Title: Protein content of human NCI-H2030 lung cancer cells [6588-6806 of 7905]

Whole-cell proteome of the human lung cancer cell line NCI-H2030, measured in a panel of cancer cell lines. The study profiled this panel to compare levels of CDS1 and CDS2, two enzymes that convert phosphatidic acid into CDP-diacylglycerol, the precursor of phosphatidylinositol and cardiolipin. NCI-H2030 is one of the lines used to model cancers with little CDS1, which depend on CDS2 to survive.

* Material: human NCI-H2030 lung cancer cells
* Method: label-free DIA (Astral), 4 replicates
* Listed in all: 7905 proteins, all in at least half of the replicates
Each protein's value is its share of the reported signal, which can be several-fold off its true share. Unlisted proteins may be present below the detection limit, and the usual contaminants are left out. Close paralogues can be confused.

FAST kinase domain-containing protein 3, mitochondrial (FASTKD3) [Q14CZ7]: 3.1 ppm, found in 3 of 4; Small VCP/p97-interacting protein (SVIP) [Q8NHG7]: 3.1 ppm, found in 2 of 4; ATP-dependent DNA helicase DDX11 (DDX11/DDX11L8) [Q96FC9]: 3.1 ppm; Mitoguardin 1 (MIGA1) [Q8NAN2]: 3.1 ppm; Zinc finger CCHC domain-containing protein 17 (ZCCHC17) [Q9NP64]: 3.1 ppm; CDK2-associated and cullin domain-containing protein 1 (CACUL1) [Q86Y37]: 3.1 ppm; YY1-associated factor 2 (YAF2) [Q8IY57]: 3.1 ppm; Protein FAM8A1 (FAM8A1) [Q9UBU6]: 3.1 ppm; Tyrosine-protein kinase Tec (TEC) [P42680]: 3.1 ppm; STAGA complex 65 subunit gamma (SUPT7L) [O94864]: 3.1 ppm; Tetratricopeptide repeat protein 13 (TTC13) [Q8NBP0]: 3.1 ppm; Essential MCU regulator, mitochondrial (SMDT1) [Q9H4I9]: 3.1 ppm; Protein arginine N-methyltransferase 9 (PRMT9) [Q6P2P2]: 3.1 ppm; Bombesin receptor-activated protein C6orf89 (C6orf89) [Q6UWU4]: 3.1 ppm; AarF domain-containing protein kinase 1 (ADCK1) [Q86TW2]: 3.1 ppm; Phosphatidylinositol 4,5-bisphosphate 3-kinase catalytic subunit alpha isoform (PIK3CA) [P42336]: 3.1 ppm; Tripartite motif-containing protein 6 (TRIM6) [Q9C030]: 3.1 ppm; Putative pre-mRNA-splicing factor ATP-dependent RNA helicase DHX32 (DHX32) [Q7L7V1]: 3.1 ppm; Coiled-coil domain-containing protein 71L (CCDC71L) [Q8N9Z2]: 3.1 ppm; NEDD4-binding protein 2 (N4BP2) [Q86UW6]: 3.1 ppm; Arf-GAP with GTPase, ANK repeat and PH domain-containing protein 1 (AGAP1) [Q9UPQ3]: 3.1 ppm; BLOC-1-related complex subunit 7 (BORCS7) [Q96B45]: 3.1 ppm, found in 3 of 4; DIS3-like exonuclease 1 (DIS3L) [Q8TF46]: 3.1 ppm; Magnesium transporter NIPA1 (NIPA1) [Q7RTP0]: 3.1 ppm, found in 3 of 4; Kelch-like protein 26 (KLHL26) [Q53HC5]: 3.1 ppm; tRNA (carboxymethyluridine(34)-5-O)-methyltransferase ALKBH8 (ALKBH8) [Q96BT7]: 3.1 ppm; RANBP2-like and GRIP domain-containing protein 8 (RGPD8/RGPD5) [O14715]: 3.1 ppm; SH3 domain-containing protein 19 (SH3D19) [Q5HYK7]: 3.1 ppm; GATA zinc finger domain-containing protein 1 (GATAD1) [Q8WUU5]: 3.1 ppm; Glucose-fructose oxidoreductase domain-containing protein 2 (GFOD2) [Q3B7J2]: 3.1 ppm.
Myb/SANT-like DNA-binding domain-containing protein 2 (MSANTD2) [Q6P1R3]: 3.1 ppm, found in 3 of 4; Single-stranded DNA-binding protein 4 (SSBP4) [Q9BWG4]: 3.1 ppm; Serine/threonine-protein kinase 25 (STK25) [O00506]: 3.1 ppm; Cytochrome c oxidase copper chaperone (COX17) [Q14061]: 3 ppm; tRNA pseudouridine synthase Pus10 (PUS10) [Q3MIT2]: 3 ppm; Runt-related transcription factor 2 (RUNX2) [Q13950]: 3 ppm; Tumor necrosis factor alpha-induced protein 3 (TNFAIP3) [P21580]: 3 ppm, found in 2 of 4; Nuclear transcription factor Y subunit gamma (NFYC) [Q13952]: 3 ppm; Lysine-specific demethylase 4A (KDM4A) [O75164]: 3 ppm; Tripartite motif-containing protein 46 (TRIM46) [Q7Z4K8]: 3 ppm; Flt3-interacting zinc finger protein 1 (FIZ1) [Q96SL8]: 3 ppm; DNA-directed RNA polymerase III subunit RPC8 (POLR3H) [Q9Y535]: 3 ppm, found in 3 of 4; Cilia- and flagella-associated protein 97 (CFAP97) [Q9P2B7]: 3 ppm; E3 ubiquitin-protein ligase RNF216 (RNF216) [Q9NWF9]: 3 ppm; Protein FAM210B, mitochondrial (FAM210B) [Q96KR6]: 3 ppm; Epididymis-specific alpha-mannosidase (MAN2B2) [Q9Y2E5]: 3 ppm; Calsyntenin-1 (CLSTN1) [O94985]: 3 ppm; G patch domain-containing protein 2 (GPATCH2) [Q9NW75]: 3 ppm; Transmembrane protein 222 (TMEM222) [Q9H0R3]: 3 ppm; Zinc finger CCHC domain-containing protein 10 (ZCCHC10) [Q8TBK6]: 3 ppm; Sulfhydryl oxidase 1 (QSOX1) [O00391]: 3 ppm; Homeobox protein SIX4 (SIX4) [Q9UIU6]: 3 ppm; Protein SHQ1 homolog (SHQ1) [Q6PI26]: 3 ppm; HAUS augmin-like complex subunit 2 (HAUS2) [Q9NVX0]: 3 ppm, found in 3 of 4; Chondroitin sulfate N-acetylgalactosaminyltransferase 2 (CSGALNACT2) [Q8N6G5]: 3 ppm, found in 3 of 4; Collagen alpha-1(VI) chain (COL6A1) [P12109]: 3 ppm; Transmembrane protein 192 (TMEM192) [Q8IY95]: 3 ppm; POU domain, class 2, transcription factor 1 (POU2F1) [P14859]: 3 ppm; E3 SUMO-protein ligase PIAS1 (PIAS1) [O75925]: 3 ppm; Tetratricopeptide repeat protein 32 (TTC32) [Q5I0X7]: 3 ppm, found in 3 of 4.
Phosphatidylinositol 4-phosphate 3-kinase C2 domain-containing subunit beta (PIK3C2B) [O00750]: 3 ppm; Oxysterol-binding protein-related protein 1 (OSBPL1A) [Q9BXW6]: 3 ppm, found in 3 of 4; Zinc finger protein 460 (ZNF460) [Q14592]: 3 ppm; Zinc finger protein 691 (ZNF691) [Q5VV52]: 3 ppm; Transcription factor Sp2 (SP2) [Q02086]: 3 ppm; Ubiquitin carboxyl-terminal hydrolase 13 (USP13) [Q92995]: 3 ppm, found in 3 of 4; Dihydropyrimidine dehydrogenase [NADP(+)] (DPYD) [Q12882]: 3 ppm; Oxysterol-binding protein 2 (OSBP2) [Q969R2]: 3 ppm; 1-acyl-sn-glycerol-3-phosphate acyltransferase beta (AGPAT2) [O15120]: 3 ppm; Immediate early response 3-interacting protein 1 (IER3IP1) [Q9Y5U9]: 3 ppm; Gap junction alpha-1 protein (GJA1) [P17302]: 3 ppm; Major facilitator superfamily domain-containing protein 10 (MFSD10) [Q14728]: 3 ppm; Dual specificity protein kinase CLK2 (CLK2) [P49760]: 3 ppm; RILP-like protein 2 (RILPL2) [Q969X0]: 3 ppm; Mediator of RNA polymerase II transcription subunit 22 (MED22) [Q15528]: 2.9 ppm; 5-oxoprolinase (OPLAH) [O14841]: 2.9 ppm; DNA-directed RNA polymerase III subunit RPC9 (CRCP) [O75575]: 2.9 ppm, found in 3 of 4; Protein kish-B (TMEM167B) [Q9NRX6]: 2.9 ppm, found in 2 of 4; IQ motif and SEC7 domain-containing protein 1 (IQSEC1) [Q6DN90]: 2.9 ppm; Transmembrane and coiled-coil domain-containing protein 4 (TMCO4) [Q5TGY1]: 2.9 ppm; Krueppel-like factor 5 (KLF5) [Q13887]: 2.9 ppm, found in 3 of 4; DNA (cytosine-5)-methyltransferase 3A (DNMT3A) [Q9Y6K1]: 2.9 ppm; Diacylglycerol kinase delta (DGKD) [Q16760]: 2.9 ppm, found in 3 of 4; Tyrosine-protein kinase Lyn (LYN) [P07948]: 2.9 ppm, found in 3 of 4; CDP-diacylglycerol--glycerol-3-phosphate 3-phosphatidyltransferase, mitochondrial (PGS1) [Q32NB8]: 2.9 ppm; Translocating chain-associated membrane protein 2 (TRAM2) [Q15035]: 2.9 ppm, found in 3 of 4; ER degradation-enhancing alpha-mannosidase-like protein 1 (EDEM1) [Q92611]: 2.9 ppm; Solute carrier family 2, facilitated glucose transporter member 3 (SLC2A3) [P11169]: 2.9 ppm; Mitochondrial ribosome-associated GTPase 2 (MTG2) [Q9H4K7]: 2.9 ppm; Lysine-specific demethylase 2B (KDM2B) [Q8NHM5]: 2.9 ppm, found in 3 of 4.
Cyclin-dependent kinase inhibitor 1 (CDKN1A) [P38936]: 2.9 ppm; ETS translocation variant 3 (ETV3) [P41162]: 2.9 ppm; Death domain-containing protein CRADD (CRADD) [P78560]: 2.9 ppm, found in 3 of 4; Cyclin-dependent kinase 2-interacting protein (CINP) [Q9BW66]: 2.9 ppm; TNF receptor-associated factor 3 (TRAF3) [Q13114]: 2.9 ppm; Sphingomyelin phosphodiesterase (SMPD1) [P17405]: 2.9 ppm; Protein RUFY3 (RUFY3) [Q7L099]: 2.9 ppm; Kelch domain-containing protein 2 (KLHDC2) [Q9Y2U9]: 2.9 ppm; Receptor-type tyrosine-protein phosphatase S (PTPRS) [Q13332]: 2.9 ppm; Insulin-like growth factor 1 receptor (IGF1R) [P08069]: 2.9 ppm; Kelch repeat and BTB domain-containing protein 6 (KBTBD6/KBTBD7) [Q86V97]: 2.9 ppm; DNA endonuclease RBBP8 (RBBP8) [Q99708]: 2.9 ppm, found in 3 of 4; E3 ubiquitin-protein ligase NRDP1 (RNF41) [Q9H4P4]: 2.9 ppm; Transcriptional repressor NF-X1 (NFX1) [Q12986]: 2.9 ppm; Cyclin-L1 (CCNL1) [Q9UK58]: 2.9 ppm; Motile sperm domain-containing protein 2 (MOSPD2) [Q8NHP6]: 2.9 ppm; Ribosomal protein S6 kinase alpha-6 (RPS6KA6) [Q9UK32]: 2.9 ppm; Rab11 family-interacting protein 2 (RAB11FIP2) [Q7L804]: 2.9 ppm; Sodium channel modifier 1 (SCNM1) [Q9BWG6]: 2.9 ppm; Protein-tyrosine sulfotransferase 1 (TPST1) [O60507]: 2.9 ppm; Protein phosphatase 1 regulatory subunit 35 (PPP1R35) [Q8TAP8]: 2.9 ppm; Oncostatin-M-specific receptor subunit beta (OSMR) [Q99650]: 2.9 ppm; Protein Mis18-beta (OIP5) [O43482]: 2.9 ppm; Regulator of G-protein signaling 20 (RGS20) [O76081]: 2.9 ppm; Segment polarity protein dishevelled homolog DVL-3 (DVL3) [Q92997]: 2.9 ppm; ATP-binding cassette sub-family C member 5 (ABCC5) [O15440]: 2.9 ppm; Tubulin epsilon and delta complex protein 2 (TEDC2) [Q7L2K0]: 2.9 ppm; Amyloid beta precursor protein binding family B member 1 (APBB1) [O00213]: 2.9 ppm; Zinc finger protein 644 (ZNF644) [Q9H582]: 2.8 ppm; E3 SUMO-protein ligase PIAS4 (PIAS4) [Q8N2W9]: 2.8 ppm.
Small integral membrane protein 20 (SMIM20) [Q8N5G0]: 2.8 ppm; DNA repair protein XRCC3 (XRCC3) [O43542]: 2.8 ppm; Chromodomain-helicase-DNA-binding protein 6 (CHD6) [Q8TD26]: 2.8 ppm; KICSTOR complex protein SZT2 (SZT2) [Q5T011]: 2.8 ppm; Ribonuclease P protein subunit p21 (RPP21) [Q9H633]: 2.8 ppm; G patch domain and ankyrin repeat-containing protein 1 (GPANK1) [O95872]: 2.8 ppm; Tyrosine-protein kinase STYK1 (STYK1) [Q6J9G0]: 2.8 ppm; REST corepressor 2 (RCOR2) [Q8IZ40]: 2.8 ppm; Intraflagellar transport protein 57 homolog (IFT57) [Q9NWB7]: 2.8 ppm; Coiled-coil domain-containing protein 106 (CCDC106) [Q9BWC9]: 2.8 ppm; TATA box-binding protein-associated factor RNA polymerase I subunit B (TAF1B) [Q53T94]: 2.8 ppm; E3 ubiquitin-protein ligase RNF168 (RNF168) [Q8IYW5]: 2.8 ppm; Ceramide synthase 1 (CERS1) [P27544]: 2.8 ppm; Zinc transporter ZIP11 (SLC39A11) [Q8N1S5]: 2.8 ppm; Phospholipid-transporting ATPase IF (ATP11B) [Q9Y2G3]: 2.8 ppm; SCL-interrupting locus protein (STIL) [Q15468]: 2.8 ppm; F-box only protein 42 (FBXO42) [Q6P3S6]: 2.8 ppm; TLC domain-containing protein 4 (TLCD4) [Q96MV1]: 2.8 ppm, found in 3 of 4; Calcium-activated potassium channel subunit alpha-1 (KCNMA1) [Q12791]: 2.8 ppm; Volume-regulated anion channel subunit LRRC8D (LRRC8D) [Q7L1W4]: 2.8 ppm; PAXIP1-associated glutamate-rich protein 1 (PAGR1) [Q9BTK6]: 2.8 ppm; Glycoprotein endo-alpha-1,2-mannosidase (MANEA) [Q5SRI9]: 2.8 ppm; Ras-related protein M-Ras (MRAS) [O14807]: 2.8 ppm; Actin, gamma-enteric smooth muscle (ACTG2/ACTA2) [P63267]: 2.8 ppm, found in 3 of 4; ETS-related transcription factor Elf-1 (ELF1) [P32519]: 2.8 ppm; BRCA1-associated RING domain protein 1 (BARD1) [Q99728]: 2.8 ppm; Protein AF-17 (MLLT6) [P55198]: 2.8 ppm; Glutathione S-transferase 3, mitochondrial (MGST3) [O14880]: 2.8 ppm; E3 ubiquitin-protein ligase RNF149 (RNF149) [Q8NC42]: 2.8 ppm; Activating molecule in BECN1-regulated autophagy protein 1 (AMBRA1) [Q9C0C7]: 2.8 ppm.
Neuronal calcium sensor 1 (NCS1) [P62166]: 2.8 ppm, found in 3 of 4; Speckle-type POZ protein (SPOP) [O43791]: 2.8 ppm; F-box/LRR-repeat protein 19 (FBXL19) [Q6PCT2]: 2.8 ppm; NF-kappa-B inhibitor-interacting Ras-like protein 1 (NKIRAS1) [Q9NYS0]: 2.8 ppm; Pantothenate kinase 3 (PANK3) [Q9H999]: 2.8 ppm; Testis-expressed protein 2 (TEX2) [Q8IWB9]: 2.8 ppm; Dehydrodolichyl diphosphate synthase complex subunit DHDDS (DHDDS) [Q86SQ9]: 2.8 ppm; Mesoderm induction early response protein 3 (MIER3) [Q7Z3K6]: 2.8 ppm; Polypeptide N-acetylgalactosaminyltransferase 4 (GALNT4) [Q8N4A0]: 2.7 ppm; Alsin (ALS2) [Q96Q42]: 2.7 ppm; Tetratricopeptide repeat protein 17 (TTC17) [Q96AE7]: 2.7 ppm; Epithelial discoidin domain-containing receptor 1 (DDR1) [Q08345]: 2.7 ppm, found in 3 of 4; Phospholipid transfer protein C2CD2L (C2CD2L) [O14523]: 2.7 ppm; Protein IMPACT (IMPACT) [Q9P2X3]: 2.7 ppm; Microtubule-associated serine/threonine-protein kinase 2 (MAST2) [Q6P0Q8]: 2.7 ppm; E3 ubiquitin-protein ligase RNF169 (RNF169) [Q8NCN4]: 2.7 ppm; Zinc transporter ZIP10 (SLC39A10) [Q9ULF5]: 2.7 ppm; Transcription regulator protein BACH1 (BACH1) [O14867]: 2.7 ppm; Required for meiotic nuclear division protein 1 homolog (RMND1) [Q9NWS8]: 2.7 ppm; Zinc finger protein OZF (ZNF146) [Q15072]: 2.7 ppm, found in 3 of 4; Transcriptional regulator Kaiso (ZBTB33) [Q86T24]: 2.7 ppm; Calmodulin-lysine N-methyltransferase (CAMKMT) [Q7Z624]: 2.7 ppm; 2',3'-cyclic-nucleotide 3'-phosphodiesterase (CNP) [P09543]: 2.7 ppm, found in 2 of 4; AMP deaminase 2 (AMPD2) [Q01433]: 2.7 ppm; AT-rich interactive domain-containing protein 5B (ARID5B) [Q14865]: 2.7 ppm; Serine/threonine-protein kinase D3 (PRKD3) [O94806]: 2.7 ppm; Metallo-beta-lactamase domain-containing protein 1 (MBLAC1) [A4D2B0]: 2.7 ppm, found in 3 of 4; Unconventional myosin-Id (MYO1D) [O94832]: 2.7 ppm, found in 3 of 4; Antiviral innate immune response receptor RIG-I (RIGI) [O95786]: 2.7 ppm; Uncharacterized protein CXorf38 (CXorf38) [Q8TB03]: 2.7 ppm.
Biogenesis of lysosome-related organelles complex 1 subunit 2 (BLOC1S2) [Q6QNY1]: 2.7 ppm, found in 2 of 4; tRNA-specific adenosine deaminase 1 (ADAT1) [Q9BUB4]: 2.7 ppm; Insulin receptor (INSR) [P06213]: 2.7 ppm; Protein salvador homolog 1 (SAV1) [Q9H4B6]: 2.7 ppm; Lysine-specific demethylase 5A (KDM5A) [P29375]: 2.7 ppm; Two pore channel protein 1 (TPCN1) [Q9ULQ1]: 2.7 ppm; Polypeptide N-acetylgalactosaminyltransferase 12 (GALNT12) [Q8IXK2]: 2.7 ppm, found in 2 of 4; Mitochondrial coenzyme A diphosphatase NUDT8 (NUDT8) [Q8WV74]: 2.7 ppm, found in 2 of 4; Carboxylesterase 3 (CES3) [Q6UWW8]: 2.7 ppm; Homeobox protein TGIF1 (TGIF1) [Q15583]: 2.7 ppm, found in 2 of 4; Probable E3 ubiquitin-protein ligase DTX2 (DTX2) [Q86UW9]: 2.7 ppm; N-lysine methyltransferase SETD6 (SETD6) [Q8TBK2]: 2.6 ppm, found in 2 of 4; Meckelin (TMEM67) [Q5HYA8]: 2.6 ppm; Beta-mannosidase (MANBA) [O00462]: 2.6 ppm; Transcription elongation factor A protein-like 8 (TCEAL8) [Q8IYN2]: 2.6 ppm; F-box/WD repeat-containing protein 11 (FBXW11) [Q9UKB1]: 2.6 ppm; Spermatogenesis-associated protein 33 (SPATA33) [Q96N06]: 2.6 ppm; Protein-L-isoaspartate O-methyltransferase domain-containing protein 2 (PCMTD2) [Q9NV79]: 2.6 ppm; Uracil phosphoribosyltransferase homolog (UPRT) [Q96BW1]: 2.6 ppm; Neurogenic locus notch homolog protein 2 (NOTCH2) [Q04721]: 2.6 ppm; DNA repair protein RAD51 homolog 1 (RAD51) [Q06609]: 2.6 ppm; DEP domain-containing protein 1B (DEPDC1B) [Q8WUY9]: 2.6 ppm, found in 3 of 4; Actin-binding protein IPP (IPP) [Q9Y573]: 2.6 ppm; Zinc finger protein 618 (ZNF618) [Q5T7W0]: 2.6 ppm; Tetratricopeptide repeat protein 14 (TTC14) [Q96N46]: 2.6 ppm; SPRY domain-containing protein 3 (SPRYD3) [Q8NCJ5]: 2.6 ppm; Zinc finger and SCAN domain-containing protein 18 (ZSCAN18) [Q8TBC5]: 2.6 ppm; Selenoprotein N (SELENON) [Q9NZV5]: 2.6 ppm, found in 3 of 4; Transmembrane protein 131-like (TMEM131L) [A2VDJ0]: 2.6 ppm; Thioredoxin reductase 3 (TXNRD3) [Q86VQ6]: 2.6 ppm.
Guanine nucleotide exchange protein SMCR8 (SMCR8) [Q8TEV9]: 2.6 ppm; Uncharacterized protein C3orf38 (C3orf38) [Q5JPI3]: 2.6 ppm; Uncharacterized protein C9orf85 (C9orf85) [Q96MD7]: 2.6 ppm; Male-specific lethal 1 homolog (MSL1) [Q68DK7]: 2.6 ppm; Excitatory amino acid transporter 1 (SLC1A3) [P43003]: 2.6 ppm; Insulin-like growth factor-binding protein 4 (IGFBP4) [P22692]: 2.6 ppm; Zinc finger protein 48 (ZNF48) [Q96MX3]: 2.5 ppm; Caspase-10 (CASP10) [Q92851]: 2.5 ppm; Type II inositol 1,4,5-trisphosphate 5-phosphatase (INPP5B) [P32019]: 2.5 ppm.